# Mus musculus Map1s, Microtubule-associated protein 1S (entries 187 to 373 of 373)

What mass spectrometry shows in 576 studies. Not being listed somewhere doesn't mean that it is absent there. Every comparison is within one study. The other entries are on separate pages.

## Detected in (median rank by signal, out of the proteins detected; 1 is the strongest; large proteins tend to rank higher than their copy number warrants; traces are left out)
* bone marrow pro/pre-B cells — #2000 of 4200 (1 study)
* mesangial cells — #1900 of 3500 (1 study)
* pancreatic epithelial cells — #2300 of 5400 (1 study)
* NCU10K cells — #1900 of 3600 (1 study)
* round spermatids — #2500 of 6100 (2 studies)
* heart left ventricle — #2200 of 5000 (3 studies, 1100 to 2600)
* paw skin — #2600 of 6900 (2 studies, 1900 to 3400)
* brainstem — #2200 of 5000 (2 studies, 2000 to 2500)
* peritoneal exudate cells — #2200 of 4700 (1 study)
* B16 cells — #2400 of 5600 (1 study)
* hematopoietic progenitor cells — #2600 of 6600 (1 study)
* γδT17 cells — #2500 of 6100 (1 study)
* brain endothelial cells — #2100 of 4300 (5 studies, 1400 to 2900)
* skeletal muscle — #2100 of 4200 (6 studies, 1600 to 3100)
* preCFU-E bone marrow progenitors — #2200 of 4400 (1 study)
* cardiomyocytes — #2500 of 5800 (2 studies, 1900 to 3100)
* iKras PDAC cells — #2400 of 5100 (1 study)
* spinal cord — #1900 of 3400 (4 studies, 1300 to 2100)
* muscle — #2000 of 3500 (1 study)
* KP-1 cells — #2000 of 3600 (1 study)
* aorta — #2200 of 4400 (3 studies, 1700 to 2300)
* marginal zone B cells — #2400 of 4900 (1 study)
* splenic marginal zone B cells — #2400 of 4900 (1 study)
* small intestine — #2900 of 6900 (1 study)
* RAW264.7 cells (Mus musculus with Streptococcus suis) — #1900 of 2800 (1 study)
* preMegE bone marrow progenitors — #2300 of 4200 (1 study)
* circle of Willis — #2200 of 4000 (1 study)
* lung neutrophils — #2300 of 4000 (2 studies, 2100 to 2400)
* blastocyst — #2600 of 5200 (2 studies, 2200 to 2900)
* hepatocytes — #3000 of 7100 (2 studies, 2100 to 4000)
* left atrium — #2600 of 5300 (2 studies, 2500 to 2800)
* stomach — #3200 of 7700 (3 studies, 2000 to 3700)
* colon — #3300 of 8200 (4 studies, 2800 to 3900)
* blood myeloid cells — #2900 of 6000 (1 study)
* ventral tegmental area — #2100 of 3200 (1 study)
* right atrium — #2800 of 5500 (2 studies, 2500 to 3000)
* kidney — #2900 of 6000 (15 studies, middle half 2700 to 3300)
* nucleus pulposus — #2500 of 4300 (1 study)
* blood basophils — #2400 of 3700 (1 study)
* heart — #2700 of 4900 (12 studies, middle half 2000 to 3000)
* left ventricle — #2700 of 4900 (4 studies, 2600 to 2900)
* intestinal organoids — #2900 of 5300 (2 studies, 2500 to 3400)
* MIN6 cells — #3000 of 5600 (2 studies, 2100 to 4000)
* liver — #3200 of 6200 (37 studies, middle half 2800 to 3500)
* cortical GFP-negative cells — #2800 of 4700 (1 study)
* right ventricle — #2900 of 4900 (3 studies, 2800 to 2900)
* Hoxb8 progenitor cells — #2800 of 4800 (1 study)
* soleus muscle — #2900 of 4900 (2 studies, 2600 to 3100)
* brown adipose tissue — #3000 of 5300 (6 studies, 1900 to 4200)
* pancreatic cancer organoids — #3000 of 5100 (1 study)
* Paneth cells (Mus musculus with Salmonella enterica) — #2800 of 4600 (1 study)
* intestine — #3700 of 7600 (3 studies, 3000 to 5100)
* Hoxb8-derived neutrophils — #2700 of 3900 (1 study)
* liver-recruited macrophages — #2900 of 4600 (1 study)
* Paneth cells — #2900 of 4600 (1 study)
* quadriceps muscle — #3000 of 4700 (2 studies, 2500 to 3400)
* cecum — #2900 of 4200 (1 study)
* midbrain — #3200 of 5100 (1 study)
* forearm bone — #3600 of 6400 (1 study)
* pelvis — #3600 of 6100 (1 study)
* kidney tubules — #3700 of 6100 (2 studies, 3400 to 4100)
* intestinal epithelial cells — #4100 of 7300 (1 study)
* femur — #3900 of 6200 (1 study)
* hippocampal graft (Homo sapiens with Mus musculus) — #4400 of 7600 (1 study)
* pancreas — #4500 of 7400 (2 studies, 4300 to 4700)
* colon epithelial cells — #4600 of 6800 (3 studies, 1100 to 4700)
* mammary xenograft tumor (Homo sapiens with Mus musculus) — #5100 of 8100 (1 study)

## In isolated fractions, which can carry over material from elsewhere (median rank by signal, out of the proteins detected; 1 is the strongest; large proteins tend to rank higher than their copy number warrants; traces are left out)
* embryonic fibroblasts, chromatin gradient fraction 4 — #160 of 1900 (1 study)
* bone marrow-derived macrophages, phagosomes — #460 of 2100 (1 study)
* bone marrow, cytoplasm — #880 of 7300 (1 study)
* cortical neuron neurites, neurites — #700 of 4500 (1 study)
* RAW264.7 cells, phagosomes — #570 of 2800 (1 study)
* cortical neurons, membranes — #500 of 2100 (1 study)
* stem cells, chromatin — #930 of 4600 (1 study)
* small intestinal epithelial cells, cytosol — #1000 of 4900 (1 study)
* mesothelial cells, cytosol — #1000 of 4200 (1 study)
* C2C12 cells, cytoplasm — #1400 of 6900 (1 study)
* embryonic stem cells, nuclear extract — #1100 of 3800 (1 study)
* hippocampus, synaptosomes — #1200 of 4800 (1 study)
* cerebral cortex, synaptosomes — #1300 of 4800 (1 study)
* bone marrow neutrophils, neutrophil extracellular traps — #1300 of 4600 (1 study)
* cerebral cortex, synaptoneurosomes — #1800 of 8600 (1 study)
* hippocampus, cytosol — #1700 of 7800 (1 study)
* cortical neuron soma, soma — #1600 of 5800 (1 study)
* heart left ventricle, soluble fraction — #1600 of 5500 (1 study)
* cerebral cortex, cytosol — #1900 of 8200 (1 study)
* bone marrow, membranes — #2300 of 8500 (1 study)

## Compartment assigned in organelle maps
* cytoplasm — liver

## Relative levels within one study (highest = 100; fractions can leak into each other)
* glomerular endothelial cells 100, podocytes 52, mesangial cells 34
* brain 100, kidney 47, liver 46
* thymus 100, spleen 72
* blastocyst 100, 8-cell embryo 82, morula 66, 4-cell embryo 46, down to MII oocytes 25
* microglia 100, cultured microglia 59, BV-2 cells 30
* brain 100, kidney 51, liver 39
* brain 100, bone marrow 72, spleen 69, lung 69, down to heart 24
* fractions of neural stem cells: cytosol 100, whole 45, nucleus 34
* fractions of 4T1 cells: large extracellular vesicles 100, 2800 g pellet 71, small extracellular vesicles 54, blebbisomes 44, down to motile vesicles 6

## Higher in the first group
* 8-cell embryo vs 4-cell embryo — mouse oocytes and preimplantation embryos — 1.8x (n=3)
* mTOR inhibitor (2 days) vs normal E4.5 — single pre-implantation mouse embryos — 1.6x (n=5)
* Compound 27 Elovl1 inhibitor (7 days) vs vehicle — membrane fraction of bone marrow cells from INR leukemic mice co-cultured with bone marrow endothelial cells — 1.6x (n=3)
* high-fat diet vs normal chow diet — interscapular brown adipose tissue of mice — 1.3x (n=4)
* 4 weeks high-fat diet then 4 weeks chow vs 8 weeks regular chow — epididymal visceral white adipose tissue of mice — 2.3x (n=5)
* 48 h vs 0 h — mouse embryonic stem cell-derived gastruloids — 1.5x (n=3)
* 72 h vs 0 h — mouse embryonic stem cell-derived gastruloids — 1.5x (n=3)
* medium from Atg7 knockout adipocytes vs medium from wild type adipocytes, both on high-fat diet — medium conditioned for 24 h by gonadal white adipose tissue adipocytes from high-fat-diet-fed mice — 1.7x (n=4)
* Bud23 knockout (Mck-Cre) vs Cre-negative littermate control — hearts of 26-day-old Bud23 fl/fl mice — quantified only in Bud23 knockout (n=3)
* heterozygous Chchd10 mutant knock-in vs wild type — heart tissue of mice — 1.4x (n=4)
* CCl4 vs olive oil control — liver of male C57BL/6 mice — 1.3x (n=3)
* hepatocyte Tsc1 knockout with RagA GTP vs wild type — livers of adult female mice after 24 h fasting — 1.6x (n=4)
* advanced NASH (fibrotic) vs normal — liver of mice — 1.9x (n=8)
* hepatocyte-specific Atg7 knockout vs control — cytoplasmic fraction of livers from 3-month-old C57BL/6 mice — 1.9x
* Ndufs4 knockout vs non-targeting control — allograft tumors of mouse melanoma cells grown in C57BL/6 mice — 1.4x (n=4)
* p300/CBP double knockout (day 5) vs wild type — tibialis anterior skeletal muscle of adult mice — 1.5x (n=3)

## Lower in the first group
* anti-IgM (40 h) vs naive — B cells purified from lymph nodes of adult C57BL/6 mice — 1.5x (n=3)
* CYLD-deficient vs wild-type, day 4 of reprogramming — mouse embryonic fibroblasts and early iPSC colonies during reprogramming with Yamanaka factors — 1.7x (n=3)
* differentiated enterocyte-like state (Wnt inhibition with IWP-2) vs crypt-like state (Wnt stimulation with CHIR99021) — mini-gut organoids grown from mouse Lgr5+ intestinal stem cells in Matrigel — 1.6x (n=3)
* differentiated (Wnt inhibition, IWP-2) vs crypt-like (Wnt stimulation, CHIR99021) — mini-gut organoids grown in Matrigel from mouse Lgr5+ intestinal stem cells — 1.7x (n=3)
* 4 weeks vs 1 week of age — kidney of C57BL/6J mice — 1.7x (n=10)
* APP NL-G-F knock-in vs wild type, 12 months old — CD11b-positive microglia isolated from cerebrum of mice — 1.7x (n=3)
* valinomycin with oleic acid vs valinomycin alone — mouse NIH-3T3 fibroblasts — quantified only in Valinomycin (n=3)
* postnatal day 15 vs day 10 — oocytes isolated from mouse ovaries — 6.9x (n=6)
* beta-cell Vps41 knockout vs floxed control — pancreatic islets of female mice — 1.6x (n=3)
* IFN-γ activation vs resting — phagosomes isolated from RAW264.7 mouse macrophages — 3.2x (n=3)

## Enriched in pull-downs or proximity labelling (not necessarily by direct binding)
* light irradiation (50 mA) vs no light — biotin-labeled proteins enriched from mouse cerebellum after in vivo photo-proximity labeling with GRID2 nanobody Nb381-DBF and labeling reagent 3 (Hyd-PEG4-dBt) — quantified only in light 50 mA (n=2)
* 10 µM sterculic acid vs vehicle, no LPS — streptavidin pull-downs of biotin-tetrazine clicked proteins from mouse DC2.4 dendritic cells — 2.2x (n=3)
* 10 µM sterculic acid vs vehicle, both after 100 ng/mL LPS for 24 h — streptavidin pull-downs of biotin-tetrazine clicked proteins from mouse DC2.4 dendritic cells — 2x (n=3)
* ATG7(2) pull-down vs empty vector pull-down — anti-FLAG pull-downs from Atg7 knockout mouse embryonic fibroblasts — quantified only in ATG7(2) bait (n=3)

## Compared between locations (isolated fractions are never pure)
* MoVes vs small EVs — extracellular vesicles from mouse 4T1 breast cancer cells — 4.6x lower (n=3)
* MoVes vs large EVs — extracellular vesicles from mouse 4T1 breast cancer cells — 11x lower (n=3)
* brain capillary fraction vs whole brain lysate — Mus musculus — 2.2x lower (n=4)
* isolated brain endothelial cells vs full brain tissue — Mus musculus — 1.8x lower (n=4)
* kidney vs brain — Mus musculus — 2.2x lower (n=2)
* kidney vs brain — Mus musculus — 2x lower (n=2)
* kidney vs liver, ZT7 — Mus musculus nuclear extract — 1.8x higher (n=3)
* kidney vs liver, ZT10 — Mus musculus nuclear extract — 2.1x higher (n=3)
* liver vs brain — Mus musculus — 2.2x lower (n=2)
* liver vs brain — Mus musculus — 2.6x lower (n=2)
* lung vs liver — Mus musculus membranes — 2.6x lower (n=3)
* lung vs liver, ZT7 — Mus musculus nuclear extract — 3.9x higher (n=3)
* lung vs liver, ZT10 — Mus musculus nuclear extract — 3.4x higher (n=3)
* mesangial cells vs endothelial cells — Mus musculus — 2.7x lower (n=5)
* nucleus vs cytosol — mouse neural stem cells — 2.9x lower (n=4)
* pDC vs cDC1 — Mus musculus — 1.6x lower (n=4)
* TIS vs parental cell lysate — Mus musculus T-cell blasts — 4.2x lower (n=3)
* exosomes vs parental cell lysate — Mus musculus T-cell blasts — 6.2x lower (n=3)
* TIS vs parental cell lysate — Mus musculus T-cell blasts — 3.5x lower (n=3)
* exosomes vs parental cell lysate — Mus musculus T-cell blasts — 5.3x lower (n=3)

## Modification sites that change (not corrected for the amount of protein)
* S458 phosphorylation (Q8C052): insulin stimulation vs no insulin, both untreated — 3T3-L1 adipocytes differentiated in culture from fibroblasts — 4.3x lower (n=4)
* S458 phosphorylation (Q8C052): LY2090314 (100 nM, 20 min) vs DMSO — mouse 3T3-L1 adipocytes differentiated in culture — quantified only in DMSO control (n=4)
* S458 phosphorylation (Q8C052): ruxolitinib and EPO vs EPO alone, wild-type JAK2 — mouse Ba/F3 pro-B cells expressing JAK2 — 2.3x higher (n=4)
* S458 phosphorylation (Q8C052): HBSS starvation (1 h) vs fed DMEM, in ULK1-re-expressing cells — ULK1/ULK2 double knockout mouse embryonic fibroblasts — 1.5x higher (n=5)
* S458+S465+S471 phosphorylation (Q8C052): TrkC D240A;D242A knock-in vs wild type — cortex of 4-6 week-old mice — 1.3x lower (n=4)
* S462 phosphorylation (Q8C052): LY2090314 (100 nM, 20 min) vs DMSO — mouse 3T3-L1 adipocytes differentiated in culture — 1.6x lower (n=4)
* S462 phosphorylation (Q8C052): dexamethasone vs untreated, both insulin-stimulated — mouse 3T3-L1 adipocytes differentiated in culture — 1.9x lower (n=4)
* S462 phosphorylation (Q8C052): dexamethasone vs untreated, both unstimulated — mouse 3T3-L1 adipocytes differentiated in culture — 2.1x lower (n=4)
* S462 phosphorylation (Q8C052): JAK2 V617F vs wild-type JAK2, both untreated — mouse Ba/F3 pro-B cells expressing JAK2 — 2x lower (n=4)
* S462 phosphorylation (Q8C052): Ybx1 shRNA knockdown vs non-targeting shRNA — mouse Ba/F3 pro-B cells expressing JAK2 V617F — 1.5x lower (n=4)
* S462 phosphorylation (Q8C052): long-acting glucagon analogue vs vehicle, chow diet — liver of mice — 1.7x lower (n=4)
* S462+S471 phosphorylation (Q8C052): TrkC D240A;D242A knock-in vs wild type — cortex of 4-6 week-old mice — 1.3x lower (n=4)
* S465 phosphorylation (Q8C052): dexamethasone vs untreated, both insulin-stimulated — mouse 3T3-L1 adipocytes differentiated in culture — 2.5x lower (n=4)
* S465 phosphorylation (Q8C052): dexamethasone vs untreated, both unstimulated — mouse 3T3-L1 adipocytes differentiated in culture — 3.3x lower (n=4)
* S471 phosphorylation (Q8C052): TrkC D240A;D242A knock-in vs wild type — cortex of 4-6 week-old mice — 1.4x lower (n=4)
* S520 phosphorylation (Q8C052): day 3 vs day 1 after plating, wild-type Erk1 — mouse NIH3T3 cell clones stably expressing human Erk1 — 2.6x lower (n=3)
* S658 phosphorylation (Q8C052): HBSS starvation (1 h) vs fed DMEM, in ULK1-re-expressing cells — ULK1/ULK2 double knockout mouse embryonic fibroblasts — 1.7x higher (n=5)
* S660 phosphorylation (Q8C052): dexamethasone vs untreated, both unstimulated — mouse 3T3-L1 adipocytes differentiated in culture — 1.5x lower (n=4)
* S660 phosphorylation (Q8C052): Ybx1 shRNA knockdown vs non-targeting shRNA — mouse Ba/F3 pro-B cells expressing JAK2 V617F — 2.8x higher (n=4)
* S660 phosphorylation (Q8C052): 32 °C vs 37 °C, both in 350 mOsm/l medium — quiescent primary lung fibroblasts from mice, grown to confluence in culture — 1.4x higher (n=2)
* S670 phosphorylation (Q8C052): insulin stimulation vs no insulin, both untreated — 3T3-L1 adipocytes differentiated in culture from fibroblasts — 2.5x higher (n=4)
* S670 phosphorylation (Q8C052): dexamethasone vs untreated, both insulin-stimulated — mouse 3T3-L1 adipocytes differentiated in culture — 2.4x lower (n=4)
* S670 phosphorylation (Q8C052): Ybx1 shRNA knockdown vs non-targeting shRNA — mouse Ba/F3 pro-B cells expressing JAK2 V617F — 1.5x lower (n=4)
* S670 phosphorylation (Q8C052): p38a deletion (4-hydroxytamoxifen) vs ethanol vehicle — mouse mammary tumour cells with a conditional p38a (Mapk14) allele, SILAC-labelled cultures, phosphopeptide-enriched — 2.4x higher (n=7)
* S684 phosphorylation (Q8C052): high KCl (56 mM, 5 min) vs low KCl (5.6 mM, 5 min) — cultured hippocampal neurons from mouse embryos (DIV21) — 1.4x lower (n=4)
* S687 phosphorylation (Q8C052): 32 °C vs 37 °C, both in 350 mOsm/l medium — quiescent primary lung fibroblasts from mice, grown to confluence in culture — 1.5x higher (n=2)
* S714 phosphorylation (Q8C052): EPO vs untreated, wild-type JAK2 — mouse Ba/F3 pro-B cells expressing JAK2 — 2.3x lower (n=4)
* S714 phosphorylation (Q8C052): ruxolitinib and EPO vs EPO alone, wild-type JAK2 — mouse Ba/F3 pro-B cells expressing JAK2 — 1.9x higher (n=4)
* S724 phosphorylation (Q8C052): EPO vs untreated, wild-type JAK2 — mouse Ba/F3 pro-B cells expressing JAK2 — 1.8x lower (n=4)
* S724 phosphorylation (Q8C052): ruxolitinib and EPO vs EPO alone, wild-type JAK2 — mouse Ba/F3 pro-B cells expressing JAK2 — 2x higher (n=4)
* S724 phosphorylation (Q8C052): Ybx1 shRNA knockdown vs non-targeting shRNA — mouse Ba/F3 pro-B cells expressing JAK2 V617F — 1.7x higher (n=4)
* S730 phosphorylation (Q8C052): EPO vs untreated, wild-type JAK2 — mouse Ba/F3 pro-B cells expressing JAK2 — 1.8x lower (n=4)
* S730 phosphorylation (Q8C052): ruxolitinib and EPO vs EPO alone, wild-type JAK2 — mouse Ba/F3 pro-B cells expressing JAK2 — 2.3x higher (n=4)
* S730 phosphorylation (Q8C052): Ybx1 shRNA knockdown vs non-targeting shRNA — mouse Ba/F3 pro-B cells expressing JAK2 V617F — 1.8x higher (n=4)
* S786 phosphorylation (Q8C052): JAK2 V617F vs wild-type JAK2, both untreated — mouse Ba/F3 pro-B cells expressing JAK2 — 2.4x lower (n=4)
* S786 phosphorylation (Q8C052): Ybx1 shRNA knockdown vs non-targeting shRNA — mouse Ba/F3 pro-B cells expressing JAK2 V617F — 3.2x lower (n=4)
* S812 phosphorylation (Q8C052): high KCl (56 mM, 5 min) vs low KCl (5.6 mM, 5 min) — cultured hippocampal neurons from mouse embryos (DIV21) — 1.9x lower (n=4)
* S831 phosphorylation (Q8C052): high KCl (56 mM, 5 min) vs low KCl (5.6 mM, 5 min) — cultured hippocampal neurons from mouse embryos (DIV21) — 1.7x higher (n=4)
* T659 phosphorylation (Q8C052): Ybx1 shRNA knockdown vs non-targeting shRNA — mouse Ba/F3 pro-B cells expressing JAK2 V617F — 2.8x higher (n=4)
* T659 phosphorylation (Q8C052): quizartinib (24 h) vs untreated — mouse Ba/F3 cells expressing FLT3-ITD with the insertion in the juxtamembrane domain — 2x lower (n=4)